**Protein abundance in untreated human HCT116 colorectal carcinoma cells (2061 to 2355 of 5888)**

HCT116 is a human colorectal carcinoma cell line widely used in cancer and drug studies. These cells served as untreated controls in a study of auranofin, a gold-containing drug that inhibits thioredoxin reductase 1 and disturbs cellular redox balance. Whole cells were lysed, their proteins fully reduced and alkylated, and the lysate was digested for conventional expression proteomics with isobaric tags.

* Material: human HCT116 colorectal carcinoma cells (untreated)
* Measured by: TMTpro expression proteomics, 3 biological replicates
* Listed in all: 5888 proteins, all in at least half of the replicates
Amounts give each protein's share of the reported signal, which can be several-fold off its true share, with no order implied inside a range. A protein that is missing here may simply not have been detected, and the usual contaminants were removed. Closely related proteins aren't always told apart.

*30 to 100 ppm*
* Protein AATF (AATF)
* ATP-binding cassette sub-family F member 3 (ABCF3)
* Acetyl-CoA carboxylase 1 (ACACA)
* Short-chain specific acyl-CoA dehydrogenase, mitochondrial (ACADS)
* Golgi resident protein GCP60 (ACBD3)
* Alpha-adducin (ADD1)
* Adipogenesis regulatory factor (ADIRF)
* Afadin (AFDN)
* Protein argonaute-2 (AGO2)
* AH receptor-interacting protein (AIP)
* A-kinase anchor protein 13 (AKAP13)
* Anaphase-promoting complex subunit 1 (ANAPC1)
* Ankyrin repeat and KH domain-containing protein 1 (ANKHD1)
* Amphiregulin (AREG)
* ADP-ribosylation factor 4 (ARF4)
* ADP-ribosylation factor 6 (ARF6)
* ADP-ribosylation factor GTPase-activating protein 1 (ARFGAP1)
* ADP-ribosylation factor GTPase-activating protein 2 (ARFGAP2)
* ADP-ribosylation factor GTPase-activating protein 3 (ARFGAP3)
* Rho guanine nucleotide exchange factor 5 (ARHGEF5)
* Cyclic AMP-dependent transcription factor ATF-1 (ATF1)
* Autophagy protein 5 (ATG5)
* ATP synthase peripheral stalk subunit d, mitochondrial (ATP5PD)
* Beta-2-microglobulin (B2M)
* B-cell receptor-associated protein 31 (BCAP31)
* BH3-interacting domain death agonist (BID)
* Biogenesis of lysosome-related organelles complex 1 subunit 2 (BLOC1S2)
* 18S rRNA (guanine-N(7))-methyltransferase (BUD23)
* Leydig cell tumor 10 kDa protein homolog (C19orf53)
* UPF0598 protein C8orf82 (C8orf82)
* Capping protein, Arp2/3 and myosin-I linker protein 2 (CARMIL2)
* Protein CASC3 (CASC3)
* Coiled-coil domain-containing protein 43 (CCDC43)
* Cell division cycle protein 23 homolog (CDC23)
* Pre-mRNA-processing factor 17 (CDC40)
* Parafibromin (CDC73)
* Cadherin-3 (CDH3)
* Cyclin-dependent kinase 7 (CDK7)
* CDKN2AIP N-terminal-like protein (CDKN2AIPNL)
* CUGBP Elav-like family member 1 (CELF1)
* Centrosomal protein of 55 kDa (CEP55)
* CAP-Gly domain-containing linker protein 2 (CLIP2)
* Clusterin (CLU)
* 2',3'-cyclic-nucleotide 3'-phosphodiesterase (CNP)
* Catechol O-methyltransferase (COMT)
* RNA polymerase-associated protein CTR9 homolog (CTR9)
* Cytoplasmic tRNA 2-thiolation protein 2 (CTU2)
* Cullin-4A (CUL4A)
* Acyl-CoA-binding protein (DBI)
* Dynactin subunit 5 (DCTN5)
* Putative hydrolase DDAH2 (DDAH2)
* ATP-dependent RNA helicase DDX39A (DDX39A)
* ATP-dependent RNA helicase DDX42 (DDX42)
* Probable ATP-dependent RNA helicase DDX52 (DDX52)
* Dihydrofolate reductase (DHFR)
* Death-inducer obliterator 1 (DIDO1)
* Dimethyladenosine transferase (DIMT1)
* DnaJ homolog subfamily B member 4 (DNAJB4)
* DnaJ homolog subfamily B member 6 (DNAJB6)
* Dynamin-binding protein (DNMBP)
* Dedicator of cytokinesis protein 11 (DOCK11)
* Deoxyhypusine hydroxylase (DOHH)
* Dihydropyrimidinase-related protein 5 (DPYSL5)
* Dual specificity protein phosphatase 3 (DUSP3)
* Cytoplasmic dynein 1 light intermediate chain 2 (DYNC1LI2)
* Dynein light chain Tctex-type 1 (DYNLT1)
* Translation initiation factor eIF2B subunit beta (EIF2B2)
* Translation initiation factor eIF2B subunit gamma (EIF2B3)
* Translation initiation factor eIF2B subunit epsilon (EIF2B5)
* Transcription elongation factor 1 homolog (ELOF1)
* Echinoderm microtubule-associated protein-like 3 (EML3)
* Protein 4.1 (EPB41)
* Bifunctional epoxide hydrolase 2 (EPHX2)
* Glutamate-rich protein 5 (ERICH5)
* Exosome complex component 10 (EXOSC10)
* Oxaloacetate tautomerase FAHD2A, mitochondrial (FAHD2A)
* Protein FAM136A (FAM136A)
* Protein FAM3C (FAM3C)
* Protein FAM91A1 (FAM91A1)
* Ferrochelatase, mitochondrial (FECH)
* Peptidyl-prolyl cis-trans isomerase FKBP10 (FKBP10)
* Plasma alpha-L-fucosidase (FUCA2)
* Large ribosomal subunit protein mL64 (GADD45GIP1)
* Galactose mutarotase (GALM)
* Guanidinoacetate N-methyltransferase (GAMT)
* GTPase-activating protein and VPS9 domain-containing protein 1 (GAPVD1)
* Transcriptional repressor p66-alpha (GATAD2A)
* Glucose-induced degradation protein 8 homolog (GID8)
* Glomulin (GLMN)
* Glutaredoxin-related protein 5, mitochondrial (GLRX5)
* Glutaminase kidney isoform, mitochondrial (GLS)
* Guanine nucleotide-binding protein G(i) subunit alpha-3 (GNAI3)
* Guanine nucleotide-binding protein-like 1 (GNL1)
* Guanine nucleotide-binding protein-like 3 (GNL3)
* Golgin subfamily A member 2 (GOLGA2)
* Golgin subfamily B member 1 (GOLGB1)
* EKC/KEOPS complex subunit GON7 (GON7)
* Glycerol-3-phosphate dehydrogenase 1-like protein (GPD1L)
* GPN-loop GTPase 1 (GPN1)
* Glycogen synthase kinase-3 beta (GSK3B)
* General transcription factor 3C polypeptide 4 (GTF3C4)
* Histone H2A.V (H2AZ2)
* Histone H2B type 1-B (H2BC3)
* Histone H3.3 (H3-3A)
* Huntingtin-interacting protein 1-related protein (HIP1R)
* Heme oxygenase 2 (HMOX2)
* Heterogeneous nuclear ribonucleoprotein H3 (HNRNPH3)
* Heat shock 70 kDa protein 14 (HSPA14)
* Insulin-like growth factor 2 mRNA-binding protein 3 (IGF2BP3)
* Integrator complex subunit 11 (INTS11)
* Ras GTPase-activating-like protein IQGAP2 (IQGAP2)
* Inositol-tetrakisphosphate 1-kinase (ITPK1)
* Inositol 1,4,5-trisphosphate-gated calcium channel ITPR3 (ITPR3)
* Probable JmjC domain-containing histone demethylation protein 2C (JMJD1C)
* BTB/POZ domain-containing adapter for CUL3-mediated RhoA degradation protein 3 (KCTD10)
* BTB/POZ domain-containing protein KCTD3 (KCTD3)
* BTB/POZ domain-containing protein KCTD5 (KCTD5)
* Lysine-specific demethylase 3B (KDM3B)
* Uncharacterized protein KIAA0930 (KIAA0930)
* Kinesin-like protein KIF11 (KIF11)
* Kinesin-like protein KIF23 (KIF23)
* Kinesin light chain 2 (KLC2)
* KRR1 small subunit processome component homolog (KRR1)
* Ragulator complex protein LAMTOR5 (LAMTOR5)
* DNA ligase 3 (LIG3)
* Protein LLP homolog (LLPH)
* Protein LSM14 homolog A (LSM14A)
* Protein LTV1 homolog (LTV1)
* Putative RNA-binding protein Luc7-like 1 (LUC7L)
* Mitogen-activated protein kinase 3 (MAPK3)
* Mitogen-activated protein kinase 9 (MAPK9)
* Methionine--tRNA ligase, mitochondrial (MARS2)
* Methyl-CpG-binding domain protein 3 (MBD3)
* Multiple coagulation factor deficiency protein 2 (MCFD2)
* Hepatocyte growth factor receptor (MET)
* Protein Mis18-alpha (MIS18A)
* Mitotic interactor and substrate of PLK1 (MISP)
* M-phase phosphoprotein 6 (MPHOSPH6)
* Myosin phosphatase Rho-interacting protein (MPRIP)
* Large ribosomal subunit protein uL11m (MRPL11)
* Large ribosomal subunit protein bL17m (MRPL17)
* Large ribosomal subunit protein bL20m (MRPL20)
* Large ribosomal subunit protein mL39 (MRPL39)
* Large ribosomal subunit protein mL45 (MRPL45)
* Large ribosomal subunit protein mL50 (MRPL50)
* Small ribosomal subunit protein mS27 (MRPS27)
* Small ribosomal subunit protein mS31 (MRPS31)
* Small ribosomal subunit protein mS34 (MRPS34)
* Small ribosomal subunit protein uS7m (MRPS7)
* Small ribosomal subunit protein uS9m (MRPS9)
* 5-formyltetrahydrofolate cyclo-ligase (MTHFS)
* Diphosphomevalonate decarboxylase (MVD)
* Unconventional myosin-Ic (MYO1C)
* Condensin complex subunit 1 (NCAPD2)
* Nuclear cap-binding protein subunit 2 (NCBP2)
* NADH dehydrogenase [ubiquinone] 1 alpha subcomplex subunit 10, mitochondrial (NDUFA10)
* NADH dehydrogenase [ubiquinone] 1 alpha subcomplex assembly factor 2 (NDUFAF2)
* Ribosome quality control complex subunit NEMF (NEMF)
* Cysteine desulfurase (NFS1)
* Na(+)/H(+) exchange regulatory cofactor NHE-RF2 (NHERF2)
* H/ACA ribonucleoprotein complex subunit 2 (NHP2)
* MKI67 FHA domain-interacting nucleolar phosphoprotein (NIFK)
* Deaminated glutathione amidase (NIT1)
* RNA-binding protein NOB1 (NOB1)
* Ribosyldihydronicotinamide dehydrogenase [quinone] (NQO2)
* Nuclear receptor 2C2-associated protein (NR2C2AP)
* Nuclear receptor-binding protein (NRBP1)
* 5'-nucleotidase domain-containing protein 2 (NT5DC2)
* N-terminal Xaa-Pro-Lys N-methyltransferase 1 (NTMT1)
* NudC domain-containing protein 2 (NUDCD2)
* Nucleotide triphosphate diphosphatase NUDT15 (NUDT15)
* Nuclear pore complex protein Nup107 (NUP107)
* Nucleoporin NUP188 (NUP188)
* Nuclear pore complex protein Nup214 (NUP214)
* Nucleoporin Nup43 (NUP43)
* Nuclear pore complex protein Nup88 (NUP88)
* Opioid growth factor receptor (OGFR)
* RNA polymerase II-associated factor 1 homolog (PAF1)
* Protein mono-ADP-ribosyltransferase PARP4 (PARP4)
* Protein PAXX (PAXX)
* Pyruvate carboxylase, mitochondrial (PC)
* Protein disulfide-isomerase A5 (PDIA5)
* Protein pelota homolog (PELO)
* 6-phosphofructo-2-kinase/fructose-2,6-bisphosphatase 2 (PFKFB2)
* 6-phosphofructo-2-kinase/fructose-2,6-bisphosphatase 3 (PFKFB3)
* PHD finger protein 6 (PHF6)
* PIN2/TERF1-interacting telomerase inhibitor 1 (PINX1)
* Plakophilin-3 (PKP3)
* Putative phospholipase B-like 2 (PLBD2)
* Serine/threonine-protein kinase PLK1 (PLK1)
* Xaa-Arg dipeptidase (PM20D2)
* Pyridoxine-5'-phosphate oxidase (PNPO)
* DNA polymerase alpha catalytic subunit (POLA1)
* DNA-directed RNA polymerases I and III subunit RPAC1 (POLR1C)
* Putative beta-actin-like protein 3 (POTEKP)
* Liprin-alpha-1 (PPFIA1)
* Peptidyl-prolyl cis-trans isomerase-like 4 (PPIL4)
* Protein phosphatase 1A (PPM1A)
* Serine/threonine-protein phosphatase 4 regulatory subunit 1 (PPP4R1)
* Proline-rich protein PRCC (PRCC)
* Protein kinase C delta type (PRKCD)
* Protein arginine N-methyltransferase 3 (PRMT3)
* Prostaglandin F2 receptor negative regulator (PTGFRN)
* Tyrosine-protein phosphatase non-receptor type 12 (PTPN12)
* Periodic tryptophan protein 1 homolog (PWP1)
* Periodic tryptophan protein 2 homolog (PWP2)
* Rab11 family-interacting protein 1 (RAB11FIP1)
* DNA repair protein RAD50 (RAD50)
* Ankycorbin (RAI14)
* RNA-binding protein Raly (RALY)
* RNA-binding protein 33 (RBM33)
* Recombining binding protein suppressor of hairless (RBPJ)
* Receptor expression-enhancing protein 5 (REEP5)
* Telomere-associated protein RIF1 (RIF1)
* E3 ubiquitin-protein transferase RMND5A (RMND5A)
* RING-box protein 2 (RNF7)
* Ribulose-phosphate 3-epimerase (RPE)
* Large ribosomal subunit protein eL42 (RPL36A)
* Ribonuclease P protein subunit p30 (RPP30)
* Regulation of nuclear pre-mRNA domain-containing protein 2 (RPRD2)
* Small ribosomal subunit protein uS14 (RPS29)
* Pseudouridylate synthase RPUSD2 (RPUSD2)
* Ribosomal RNA processing protein 1 homolog A (RRP1)
* RRP12-like protein (RRP12)
* Ribosomal RNA processing protein 1 homolog B (RRP1B)
* Probable ribosome biogenesis protein RLP24 (RSL24D1)
* RING1 and YY1-binding protein (RYBP)
* Protein S100-A14 (S100A14)
* Histone deacetylase complex subunit SAP18 (SAP18)
* Secretory carrier-associated membrane protein 3 (SCAMP3)
* Selenocysteine lyase (SCLY)
* Protein scribble homolog (SCRIB)
* N-terminal kinase-like protein (SCYL1)
* Succinate dehydrogenase [ubiquinone] iron-sulfur subunit, mitochondrial (SDHB)
* Serine dehydratase-like (SDSL)
* Sideroflexin-1 (SFXN1)
* SHC SH2 domain-binding protein 1 (SHCBP1)
* NAD-dependent protein deacetylase sirtuin-1 (SIRT1)
* Histone RNA hairpin-binding protein (SLBP)
* Monocarboxylate transporter 1 (SLC16A1)
* Neutral amino acid transporter B(0) (SLC1A5)
* Solute carrier family 2, facilitated glucose transporter member 1 (SLC2A1)
* SRA stem-loop-interacting RNA-binding protein, mitochondrial (SLIRP)
* Smoothelin (SMTN)
* Sorting nexin-9 (SNX9)
* Spermatogenesis-associated serine-rich protein 2 (SPATS2)
* SRSF protein kinase 1 (SRPK1)
* Signal transducer and activator of transcription 1-alpha/beta (STAT1)
* Succinate--CoA ligase [ADP/GDP-forming] subunit alpha, mitochondrial (SUCLG1)
* Small ubiquitin-related modifier 4 (SUMO4)
* Translational activator of cytochrome c oxidase 1 (TACO1)
* Deoxyribonuclease TATDN3 (TATDN3)
* Telomeric repeat-binding factor 2-interacting protein 1 (TERF2IP)
* Transcription factor A, mitochondrial (TFAM)
* Probable tRNA(His) guanylyltransferase (THG1L)
* THO complex subunit 7 (THOC7)
* Cytotoxic granule associated RNA binding protein TIA1 (TIA1)
* TRAF-interacting protein with FHA domain-containing protein A (TIFA)
* Fructose-2,6-bisphosphatase TIGAR (TIGAR)
* Translation machinery-associated protein 16 (TMA16)
* Translation machinery-associated protein 7 (TMA7)
* Trinucleotide repeat-containing gene 6B protein (TNRC6B)
* Toll-interacting protein (TOLLIP)
* Mitochondrial import receptor subunit TOM20 homolog (TOMM20)
* Mitochondrial import receptor subunit TOM40 homolog (TOMM40)
* Tumor protein D53 (TPD52L1)
* Thiopurine S-methyltransferase (TPMT)
* Tripeptidyl-peptidase 1 (TPP1)
* Pachytene checkpoint protein 2 homolog (TRIP13)
* Telomerase RNA component interacting RNase (TRIR)
* tRNA methyltransferase 10 homolog A (TRMT10A)
* tRNA methyltransferase 10 homolog C (TRMT10C)
* U5 small nuclear ribonucleoprotein TSSC4 (TSSC4)
* Thiosulfate:glutathione sulfurtransferase (TSTD1)
* Tetratricopeptide repeat protein 4 (TTC4)
* Tubulin--tyrosine ligase-like protein 12 (TTLL12)
* Thioredoxin-like protein 4A (TXNL4A)
* Ubiquitin-conjugating enzyme E2 C (UBE2C)
* Ubiquitin-like domain-containing CTD phosphatase 1 (UBLCP1)
* Cytochrome b-c1 complex subunit 2, mitochondrial (UQCRC2)
* U3 small nucleolar RNA-associated protein 4 homolog (UTP4)
* Vacuolar protein sorting-associated protein 4A (VPS4A)
* WD repeat and FYVE domain-containing protein 1 (WDFY1)
* WD repeat-containing protein 11 (WDR11)
* WD repeat-containing protein 26 (WDR26)
* WD repeat-containing protein 3 (WDR3)
* YLP motif-containing protein 1 (YLPM1)
* ATP-dependent zinc metalloprotease YME1L1 (YME1L1)
* Zinc finger CCCH domain-containing protein 11A (ZC3H11A)
* Zinc finger CCCH domain-containing protein 13 (ZC3H13)
* Zinc finger CCCH-type antiviral protein 1 (ZC3HAV1)
* AN1-type zinc finger protein 3 (ZFAND3)
* DBIRD complex subunit ZNF326 (ZNF326)
* Zinc finger protein 507 (ZNF507)
* Zinc finger protein 830 (ZNF830)